Phosphosite changes in human HFF-1 fibroblasts at 12 hours of monkeypox virus infection [1-276 of 552]

HFF-1 primary human foreskin fibroblasts were infected with monkeypox virus at a multiplicity of three for 12 hours and compared with mock-infected cells harvested at the same time. Phosphopeptides were enriched on titanium dioxide and quantified by label-free mass spectrometry. A change in a site's signal can come from altered phosphorylation or from a change in the amount of its protein.

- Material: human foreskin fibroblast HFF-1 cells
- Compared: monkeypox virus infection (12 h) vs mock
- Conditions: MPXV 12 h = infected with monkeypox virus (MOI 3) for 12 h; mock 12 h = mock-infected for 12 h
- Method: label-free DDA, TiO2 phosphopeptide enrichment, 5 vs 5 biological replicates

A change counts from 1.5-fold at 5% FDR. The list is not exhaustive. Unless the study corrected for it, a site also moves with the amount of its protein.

Of 4648 phosphorylation sites compared, 311 were higher and 241 lower in “MPXV 12 h” than in “mock 12 h”.

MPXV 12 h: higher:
- HNRNPC S299 [P07910]: 270-fold, 5/5 agree, q=1e-06
- RPS2 S281 [P15880]: 240-fold, 5/5 agree, q=2e-08
- RPS2 T285 [P15880]: 210-fold, 5/5 agree, q=2e-08
- RPS2 T292 [P15880]: 120-fold, 5/5 agree, q=2e-06
- PHF2 S1056 [O75151]: 22-fold, 5/5 agree, q=2e-06
- SEC22B S137 [O75396]: 15-fold, 5/5 agree, q=1e-07
- SRRM1 S626 and/or S628 [Q8IYB3]: 11-fold, 4/4 agree, q=0.0006
- SPECC1L S887 [Q69YQ0]: 11-fold, 5/5 agree, q=4e-06
- TNS3 S379 [Q68CZ2]: 11-fold, 3/3 agree, q=0.002
- PFKFB3 S461 [Q16875]: 8.2-fold, 5/5 agree, q=6e-06
- MEPCE S152 [Q7L2J0]: 7.9-fold, 5/5 agree, q=0.003
- PFKFB3 S467 [Q16875]: 7.5-fold, 4/4 agree, q=4e-05
- SRRM2 S1890 [Q9UQ35]: 7.1-fold, 4/4 agree, q=0.02
- AHNAK S135 [Q09666]: 6.9-fold, 5/5 agree, q=4e-05
- LMO7 S751 [Q8WWI1]: 6.8-fold, 5/5 agree, q=7e-06
- SCAMP3 S32 [O14828]: 6.6-fold, 5/5 agree, q=7e-05
- PALLD S1101 [Q8WX93]: 6.2-fold, 5/5 agree, q=0.02
- TBC1D9B S411 [Q66K14]: 5.6-fold, 5/5 agree, q=9e-05
- ZC3H13 S348 [Q5T200]: 5.5-fold, 4/4 agree, q=0.008
- HSPB6 S16 [O14558]: 5.4-fold, 5/5 agree, q=9e-05
- MRC2 S1453 [Q9UBG0]: 5.3-fold, 5/5 agree, q=0.0004
- MYLK S1773 [Q15746]: 5.2-fold, 5/5 agree, q=2e-05
- STIM2 S518 [Q9P246]: 5.1-fold, 5/5 agree, q=6e-05
- NRG1 S444 [Q02297]: 5-fold, 5/5 agree, q=0.0002
- NRG1 S435 [Q02297]: 5-fold, 5/5 agree, q=0.0002
- TBC1D9B S435 [Q66K14]: 5-fold, 5/5 agree, q=0.0002
- CAVIN1 S300 [Q6NZI2]: 4.9-fold, 5/5 agree, q=9e-05
- EEF2 T57 and/or T59 [P13639]: 4.9-fold, 5/5 agree, q=0.003
- ARHGAP35 S589 [Q9NRY4]: 4.8-fold, 5/5 agree, q=0.0007
- MORC2 S739 and/or S743 [Q9Y6X9]: 4.8-fold, 5/5 agree, q=0.0002
- RIPK1 S320 [Q13546]: 4.6-fold, 4/4 agree, q=0.04
- SH3PXD2A S1017 [Q5TCZ1]: 4.5-fold, 5/5 agree, q=7e-05
- SH3PXD2A S1016 [Q5TCZ1]: 4.5-fold, 5/5 agree, q=7e-05
- SLC7A11 S26 [Q9UPY5]: 4.4-fold, 2/2 agree, q=0.004
- DENND2B S515 [P78524]: 4.3-fold, 5/5 agree, q=0.002
- TCP1 S544 [P17987]: 4.3-fold, 5/5 agree, q=4e-05
- CD44 S697 [P16070]: 4.1-fold, 4/4 agree, q=0.01
- STK33 S441 [Q9BYT3]: 4.1-fold, 3/3 agree, q=0.006
- FTH1 S179 [P02794]: 4.1-fold, 5/5 agree, q=0.02
- LIMCH1 S377 [Q9UPQ0]: 4-fold, 5/5 agree, q=0.0002
- ARHGEF40 S419 [Q8TER5]: 3.9-fold, 5/5 agree, q=0.0002
- NUP188 S1717 [Q5SRE5]: 3.9-fold, 5/5 agree, q=0.0001
- OSBPL11 S189 [Q9BXB4]: 3.9-fold, 5/5 agree, q=0.0002
- BCL9L S118 [Q86UU0]: 3.9-fold, 5/5 agree, q=0.0002
- MAPK14 T180 [Q16539]: 3.9-fold, 5/5 agree, q=0.0007
- RPS6KA3 S375 [P51812]: 3.9-fold, 4/4 agree, q=0.02
- MAPK14 Y182 [Q16539]: 3.8-fold, 5/5 agree, q=0.0007
- NES S548 [P48681]: 3.8-fold, 5/5 agree, q=0.001
- ARHGEF40 S401 [Q8TER5]: 3.8-fold, 5/5 agree, q=0.02
- CLASP1 S646 [Q7Z460]: 3.8-fold, 5/5 agree, q=8e-05
- BUD13 T123 and/or S126 [Q9BRD0]: 3.8-fold, 5/5 agree, q=0.01
- PPP1R7 S12 [Q15435]: 3.7-fold, 5/5 agree, q=0.005
- NUP188 S1709 [Q5SRE5]: 3.7-fold, 5/5 agree, q=0.0003
- PPP1R12A S509 [O14974]: 3.7-fold, 5/5 agree, q=0.0004
- TNS1 S1037 [Q9HBL0]: 3.7-fold, 4/4 agree, q=0.02
- TNKS1BP1 S429 [Q9C0C2]: 3.7-fold, 5/5 agree, q=7e-05
- PTCH1 S277 [Q13635]: 3.6-fold, 3/3 agree, q=0.04
- CYBRD1 S248 [Q53TN4]: 3.6-fold, 5/5 agree, q=0.005
- WASHC2A/WASHC2C S288 [Q641Q2]: 3.5-fold, 4/4 agree, q=0.02
- DTD1 S196 [Q8TEA8]: 3.5-fold, 5/5 agree, q=0.04
- SIMC1 S650 [Q8NDZ2]: 3.5-fold, 5/5 agree, q=0.0009
- MARCKS S101 [P29966]: 3.5-fold, 5/5 agree, q=7e-05
- VIM S39 [P08670]: 3.5-fold, 5/5 agree, q=0.005
- SLAIN2 S391 [Q9P270]: 3.4-fold, 5/5 agree, q=0.0001
- STK32C S10 [Q86UX6]: 3.4-fold, 4/4 agree, q=0.005
- STK32C S18 [Q86UX6]: 3.4-fold, 4/4 agree, q=0.005
- PCM1 S380 and/or S384 [Q15154]: 3.3-fold, 5/5 agree, q=0.02
- TANC2 S22 [Q9HCD6]: 3.3-fold, 3/3 agree, q=0.03
- AHNAK S5780 [Q09666]: 3.3-fold, 5/5 agree, q=0.04
- MATR3 S188 [P43243]: 3.3-fold, 4/4 agree, q=0.003
- EPS8 S685 [Q12929]: 3.2-fold, 5/5 agree, q=0.0004
- PML S512 [P29590]: 3.2-fold, 5/5 agree, q=0.003
- NES S702 [P48681]: 3.2-fold, 5/5 agree, q=0.0002
- ZC3H11A/ZC3H11B S758 [O75152]: 3.2-fold, 4/4 agree, q=0.001
- TNKS1BP1 S228 [Q9C0C2]: 3.2-fold, 5/5 agree, q=0.003
- TNKS1BP1 T239 [Q9C0C2]: 3.2-fold, 5/5 agree, q=0.003
- DYNC1LI1 T513 [Q9Y6G9]: 3.2-fold, 5/5 agree, q=0.0004
- KANK2 S540 [Q63ZY3]: 3.1-fold, 5/5 agree, q=0.002
- FRMD4A S694 [Q9P2Q2]: 3.1-fold, 3/3 agree, q=0.006
- LMO7 S1493 [Q8WWI1]: 3.1-fold, 5/5 agree, q=0.0002
- LSM14A S178 [Q8ND56]: 3.1-fold, 5/5 agree, q=0.004
- PDAP1 S176 [Q13442]: 3.1-fold, 4/4 agree, q=0.003
- DCP1A S522 [Q9NPI6]: 3.1-fold, 5/5 agree, q=0.002
- ABLIM3 S373 [O94929]: 3-fold, 5/5 agree, q=0.003
- ABLIM3 S372 [O94929]: 3-fold, 5/5 agree, q=0.003
- PPP1R12A S507 [O14974]: 3-fold, 5/5 agree, q=0.0006
- FRS2 S327 [Q8WU20]: 3-fold, 4/4 agree, q=0.009
- PDXDC1 S779 [Q6P996]: 3-fold, 4/4 agree, q=0.04
- API5 S464 [Q9BZZ5]: 2.9-fold, 4/4 agree, q=0.02
- IRS2 S560 [Q9Y4H2]: 2.9-fold, 5/5 agree, q=0.0004
- AKAP12 S283 [Q02952]: 2.9-fold, 4/4 agree, q=0.03
- DTL S485 [Q9NZJ0]: 2.9-fold, 5/5 agree, q=0.003
- ATG16L1 S287 [Q676U5]: 2.9-fold, 5/5 agree, q=0.0009
- YBX1 S36 [P67809]: 2.9-fold, 3/3 agree, q=0.02
- SPECC1L S832 [Q69YQ0]: 2.9-fold, 5/5 agree, q=0.002
- SGTB S297 [Q96EQ0]: 2.8-fold, 5/5 agree, q=0.0003
- SPEN S1268 and/or S1278 [Q96T58]: 2.8-fold, 5/5 agree, q=0.001
- VAMP3/VAMP2/VAMP1 S44 [Q15836]: 2.8-fold, 5/5 agree, q=0.002
- MAP3K3 S337 [Q99759]: 2.8-fold, 5/5 agree, q=0.002
- DNAJB6 S277 [O75190]: 2.8-fold, 4/4 agree, q=0.03
- ABLIM3 S282 [O94929]: 2.8-fold, 5/5 agree, q=0.002
- CARMIL1 S1319 [Q5VZK9]: 2.8-fold, 5/5 agree, q=0.03
- KIDINS220 S882 and/or S885 [Q9ULH0]: 2.8-fold, 5/5 agree, q=0.006
- USP36 S610 [Q9P275]: 2.8-fold, 5/5 agree, q=0.02
- VIM S299 [P08670]: 2.8-fold, 5/5 agree, q=0.0002
- CTNNB1 S552 [P35222]: 2.8-fold, 5/5 agree, q=0.0005
- SHROOM3 S816 [Q8TF72]: 2.8-fold, 5/5 agree, q=0.0009
- PALLD S893 [Q8WX93]: 2.7-fold, 5/5 agree, q=0.0007
- CLASP1 S649 [Q7Z460]: 2.7-fold, 5/5 agree, q=0.0007
- ARHGEF2 S886 [Q92974]: 2.7-fold, 5/5 agree, q=0.0004
- FGD4 S702 [Q96M96]: 2.7-fold, 4/4 agree, q=0.007
- PAFAH1B2 S2 [P68402]: 2.7-fold, 5/5 agree, q=0.02
- CDK16 S110 [Q00536]: 2.7-fold, 5/5 agree, q=0.02
- SCARF2 S856 [Q96GP6]: 2.7-fold, 5/5 agree, q=0.008
- LARP7 S298 [Q4G0J3]: 2.7-fold, 5/5 agree, q=0.0002
- PDLIM4 S120 [P50479]: 2.7-fold, 5/5 agree, q=0.002
- RIC1 S1017 [Q4ADV7]: 2.7-fold, 5/5 agree, q=0.0003
- TOP2B S1550 [Q02880]: 2.7-fold, 5/5 agree, q=0.0009
- MYO9B S1354 [Q13459]: 2.6-fold, 5/5 agree, q=0.004
- TAB2 S450 [Q9NYJ8]: 2.6-fold, 2/2 agree, q=0.01

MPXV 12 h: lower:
- TANC1 S67 [Q9C0D5]: 6.4-fold, 3/3 agree, q=0.0008
- AHNAK S5739 [Q09666]: 5.6-fold, 5/5 agree, q=0.001
- LEMD2 S138 [Q8NC56]: 5-fold, 4/4 agree, q=0.009
- RABL6 S596 and/or T599 [Q3YEC7]: 4.9-fold, 4/4 agree, q=0.006
- LEMD2 T147 [Q8NC56]: 4.8-fold, 3/3 agree, q=0.02
- CDK13 T1058 [Q14004]: 4.7-fold, 3/3 agree, q=0.007
- PRRC2B S1139 [Q5JSZ5]: 4.7-fold, 3/3 agree, q=0.0009
- AKAP12 S651 [Q02952]: 4.7-fold, 4/4 agree, q=0.01
- TANC1 S63 [Q9C0D5]: 4.3-fold, 3/3 agree, q=0.0004
- MKI67 S1861 [P46013]: 4.3-fold, 5/5 agree, q=0.01
- XRCC1 S266 [P18887]: 4.2-fold, 3/3 agree, q=0.0006
- XRCC1 T257 [P18887]: 4.2-fold, 3/3 agree, q=0.0006
- AHNAK S5735 [Q09666]: 4.2-fold, 5/5 agree, q=7e-05
- TMPO S158 [P42166]: 4.2-fold, 4/4 agree, q=0.04
- LAS1L S238 [Q9Y4W2]: 4.2-fold, 2/2 agree, q=0.01
- LAS1L S235 [Q9Y4W2]: 3.8-fold, 2/2 agree, q=0.009
- CTNND1 S288 [O60716]: 3.7-fold, 3/3 agree, q=0.004
- LRRFIP2 S324 [Q9Y608]: 3.7-fold, 4/4 agree, q=0.03
- CALD1 S724 [Q05682]: 3.6-fold, 5/5 agree, q=0.0002
- BAG3 S291 [O95817]: 3.6-fold, 4/4 agree, q=0.007
- PTPN13 S908 [Q12923]: 3.5-fold, 4/4 agree, q=0.001
- TMPO S159 [P42166]: 3.5-fold, 4/4 agree, q=0.003
- CALD1 T730 [Q05682]: 3.5-fold, 5/5 agree, q=9e-05
- SIPA1L1 S1708 [O43166]: 3.4-fold, 3/3 agree, q=0.009
- SIPA1L1 S1711 [O43166]: 3.4-fold, 3/3 agree, q=0.009
- NUSAP1 T349 [Q9BXS6]: 3.3-fold, 2/2 agree, q=0.01
- NUSAP1 S352 [Q9BXS6]: 3.3-fold, 2/2 agree, q=0.01
- MAP1B S541 [P46821]: 3.3-fold, 5/5 agree, q=0.006
- HP1BP3 S446 [Q5SSJ5]: 3.3-fold, 4/4 agree, q=0.04
- CAVIN2 S293 [O95810]: 3.2-fold, 2/2 agree, q=0.002
- CRTC3 S329 [Q6UUV7]: 3.2-fold, 5/5 agree, q=4e-05
- HP1BP3 S442 [Q5SSJ5]: 3.2-fold, 4/4 agree, q=0.03
- PTPN13 S911 [Q12923]: 3.2-fold, 4/4 agree, q=0.002
- HP1BP3 S441 [Q5SSJ5]: 3.2-fold, 4/4 agree, q=0.05
- ARHGEF2 S174 [Q92974]: 3.2-fold, 2/2 agree, q=0.009
- MAP1B S544 [P46821]: 3.1-fold, 5/5 agree, q=0.04
- RACGAP1 S203 [Q9H0H5]: 3.1-fold, 4/4 agree, q=0.006
- LMNA S414 [P02545]: 3-fold, 2/2 agree, q=0.02
- LMO7 S706 [Q8WWI1]: 3-fold, 5/5 agree, q=0.03
- PTPN14 S465 [Q15678]: 2.9-fold, 5/5 agree, q=0.0006
- DTD1 S197 [Q8TEA8]: 2.9-fold, 5/5 agree, q=0.01
- PML S518 and/or S527 [P29590]: 2.8-fold, 5/5 agree, q=0.006
- ARAF S257 [P10398]: 2.8-fold, 3/3 agree, q=0.05
- ILF3 S477 [Q12906]: 2.8-fold, 5/5 agree, q=0.02
- DNAJC1 S479 [Q96KC8]: 2.8-fold, 2/2 agree, q=0.05
- STX7 S131 [O15400]: 2.7-fold, 3/3 agree, q=0.01
- PTPN14 S463 [Q15678]: 2.7-fold, 4/4 agree, q=0.03
- SHROOM3 S443 [Q8TF72]: 2.7-fold, 3/3 agree, q=0.02
- PBK S32 [Q96KB5]: 2.7-fold, 4/4 agree, q=0.002
- AHNAK S5752 [Q09666]: 2.7-fold, 5/5 agree, q=0.02
- TNS1 T813 [Q9HBL0]: 2.7-fold, 5/5 agree, q=0.0005
- TNS1 S806 [Q9HBL0]: 2.7-fold, 5/5 agree, q=0.0005
- MAP1B S828 [P46821]: 2.6-fold, 3/3 agree, q=0.009
- VIM S26 [P08670]: 2.6-fold, 5/5 agree, q=0.0003
- EXOC1 S470 [Q9NV70]: 2.6-fold, 5/5 agree, q=0.005
- VIM S22 [P08670]: 2.6-fold, 5/5 agree, q=0.0003
- TEX2 S744 [Q8IWB9]: 2.6-fold, 2/2 agree, q=0.01
- TEX2 S736 [Q8IWB9]: 2.6-fold, 2/2 agree, q=0.01
- CBX5 S92 [P45973]: 2.5-fold, 5/5 agree, q=0.0004
- MCM4 S120 [P33991]: 2.5-fold, 4/4 agree, q=0.002
- ARHGEF2 S151 [Q92974]: 2.5-fold, 5/5 agree, q=0.02
- LMNA T19 [P02545]: 2.5-fold, 5/5 agree, q=0.0004
- TK1 S231 [P04183]: 2.5-fold, 4/4 agree, q=0.001
- PRRC2C S1248 [Q9Y520]: 2.4-fold, 5/5 agree, q=0.02
- TPX2 S121 and/or S125 [Q9ULW0]: 2.4-fold, 5/5 agree, q=0.0009
- MAP7D1 S70 [Q3KQU3]: 2.4-fold, 3/3 agree, q=0.01
- PXN S340 [P49023]: 2.4-fold, 5/5 agree, q=0.002
- BCL9L S987 [Q86UU0]: 2.4-fold, 4/4 agree, q=0.02
- GIT2 S514 [Q14161]: 2.3-fold, 5/5 agree, q=0.003
- LMNB1/LMNB2 S393 [P20700]: 2.3-fold, 5/5 agree, q=0.002
- PALLD T751 [Q8WX93]: 2.3-fold, 3/3 agree, q=0.009
- LMNB1/LMNB2 S391 [P20700]: 2.3-fold, 5/5 agree, q=0.002
- PPP1R18 S125 [Q6NYC8]: 2.3-fold, 5/5 agree, q=0.006
- CDC42EP1 S195 [Q00587]: 2.3-fold, 2/2 agree, q=0.03
- CDC42EP1 S192 [Q00587]: 2.3-fold, 2/2 agree, q=0.03
- PABIR1 S143 and/or S147 [Q96E09]: 2.3-fold, 4/4 agree, q=0.002
- BCL9L S991 [Q86UU0]: 2.3-fold, 4/4 agree, q=0.03
- CTPS1 S571 [P17812]: 2.3-fold, 3/3 agree, q=0.05
- IRS2 T520 and/or T527 [Q9Y4H2]: 2.3-fold, 4/4 agree, q=0.002
- SRRM2 S472 and/or S474 and/or T476 [Q9UQ35]: 2.3-fold, 3/3 agree, q=0.04
- CCDC9 S376 [Q9Y3X0]: 2.2-fold, 5/5 agree, q=0.03
- AHNAK2 S294 [Q8IVF2]: 2.2-fold, 4/4 agree, q=0.01
- PPP1R18 S133 [Q6NYC8]: 2.2-fold, 5/5 agree, q=0.01
- FLNA S1084 [P21333]: 2.2-fold, 5/5 agree, q=0.004
- WDR13 S113 [Q9H1Z4]: 2.2-fold, 5/5 agree, q=0.002
- WDR13 S116 [Q9H1Z4]: 2.2-fold, 5/5 agree, q=0.004
- AHNAK S5731 [Q09666]: 2.2-fold, 5/5 agree, q=0.004
- BAG6 S1117 [P46379]: 2.2-fold, 2/2 agree, q=0.04
- SEPTIN9 S80 [Q9UHD8]: 2.2-fold, 4/4 agree, q=0.009
- CCAR2 S678 and/or S681 [Q8N163]: 2.2-fold, 4/4 agree, q=0.01
- RAB12 S21 [Q6IQ22]: 2.2-fold, 5/5 agree, q=0.005
- TNS1 S1040 [Q9HBL0]: 2.2-fold, 5/5 agree, q=0.02
- CHAMP1 S632 [Q96JM3]: 2.1-fold, 3/3 agree, q=0.02
- ARHGAP24 T452 and/or S456 [Q8N264]: 2.1-fold, 4/4 agree, q=0.04
- AGFG1 T177 [P52594]: 2.1-fold, 5/5 agree, q=0.007
- GIT2 S510 [Q14161]: 2.1-fold, 5/5 agree, q=0.004
- MKI67 S538 and/or T543 [P46013]: 2.1-fold, 4/4 agree, q=0.02
- CTPS1 S574 [P17812]: 2.1-fold, 4/4 agree, q=0.03
- HMGA1 S49 [P17096]: 2.1-fold, 2/2 agree, q=0.04
- SRRM2 S908 [Q9UQ35]: 2.1-fold, 5/5 agree, q=0.01
- PXN Y88 [P49023]: 2.1-fold, 5/5 agree, q=0.01
- DCP1A S523 [Q9NPI6]: 2.1-fold, 5/5 agree, q=0.04
- TNS1 S1411 [Q9HBL0]: 2.1-fold, 5/5 agree, q=0.007
- TNS3 S1149 [Q68CZ2]: 2.1-fold, 5/5 agree, q=0.003
- NCOR2 S2054 [Q9Y618]: 2-fold, 4/4 agree, q=0.04
- ZYX S308 [Q15942]: 2-fold, 5/5 agree, q=0.008
- NUCKS1 T179 [Q9H1E3]: 2-fold, 5/5 agree, q=0.004
- MAPRE2 S219 [Q15555]: 2-fold, 5/5 agree, q=0.005
- LMNA S403 [P02545]: 2-fold, 5/5 agree, q=0.02
- ARHGEF40 S262 [Q8TER5]: 2-fold, 4/4 agree, q=0.02
- MTRES1 S106 [Q9P0P8]: 2-fold, 4/4 agree, q=0.03
- AFDN T1330 [P55196]: 2-fold, 4/4 agree, q=0.002
- TGFB1I1 Y60 [O43294]: 2-fold, 5/5 agree, q=0.008
- UBAP2L S439 [Q14157]: 2-fold, 5/5 agree, q=0.009
- PTPN14 S578 [Q15678]: 2-fold, 5/5 agree, q=0.04
- IRS1 S3 [P35568]: 2-fold, 4/4 agree, q=0.02
- AFDN T1334 [P55196]: 2-fold, 3/3 agree, q=0.007
- SPTBN1 T2320 [Q01082]: 2-fold, 5/5 agree, q=0.007
- PTPN14 T579 [Q15678]: 2-fold, 5/5 agree, q=0.008
- VIM S34 [P08670]: 2-fold, 4/4 agree, q=0.01

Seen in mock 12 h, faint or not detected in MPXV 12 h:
- PEX14 S274 [O75381]: 4/5 replicates
- RSL1D1 T423 [O76021]: 4/5 replicates
- NIBAN1 S592 [Q9BZQ8]: 4/5 replicates
- PRR12 S915 and/or S917 [Q9ULL5]: 5/5 replicates
- EEF2K S72 [O00418]: 4/5 replicates
- ZNF532 S298 [Q9HCE3]: 4/5 replicates
- ASPH S29 [Q12797]: 4/5 replicates
- LEMD2 S139 [Q8NC56]: 4/5 replicates
- DST S2215 [Q03001]: 4/5 replicates
- SMARCC2 S813 [Q8TAQ2]: 4/5 replicates
- TOMM70 T85 [O94826]: 4/5 replicates
- PBK T24 [Q96KB5]: 5/5 replicates
- KIF7 S895 [Q2M1P5]: 4/5 replicates
- PHLDB1 S551 [Q86UU1]: 5/5 replicates
- TANC2 S235 [Q9HCD6]: 4/5 replicates
- BCR S122 [P11274]: 4/5 replicates
- NCBP3 S415 [Q53F19]: 4/5 replicates
- AR S96 [P10275]: 4/5 replicates
- PHLDB1 S555 [Q86UU1]: 4/5 replicates
- PRRC2C S2686 [Q9Y520]: 4/5 replicates
- SOS1 S1082 [Q07889]: 5/5 replicates
- SOS1 S1078 [Q07889]: 5/5 replicates
- MYO18A S164 [Q92614]: 4/5 replicates
- PCNP T139 [Q8WW12]: 5/5 replicates
- PEAK1 S659 and/or S662 [Q9H792]: 5/5 replicates
- LARP4 S643 and/or S647 [Q71RC2]: 5/5 replicates
- IWS1 S348 and/or S351 [Q96ST2]: 4/5 replicates
- DVL1P1/DVL1 S651 [P54792]: 4/5 replicates
- KIF26B S1762 [Q2KJY2]: 5/5 replicates
- SRRM1 S530 [Q8IYB3]: 5/5 replicates
- SRRM1 S524 and/or S528 [Q8IYB3]: 5/5 replicates
- CHAF1A S775 [Q13111]: 4/5 replicates
- SMARCC2 S806 [Q8TAQ2]: 4/5 replicates
- NDRG1 S332 [Q92597]: 4/5 replicates
- DNMT1 S152 [P26358]: 4/5 replicates
- ADCY9 S691 [O60503]: 4/5 replicates

The largest increases are at HNRNPC S299 and at several C-terminal sites of ribosomal protein uS5 (RPS2). Where a site is barely detected in mock cells, the fold change can be very large. Decreases include the nuclear envelope proteins LEMD2 and LAP2 (TMPO) and the proliferation and spindle proteins Ki-67 and NUSAP1.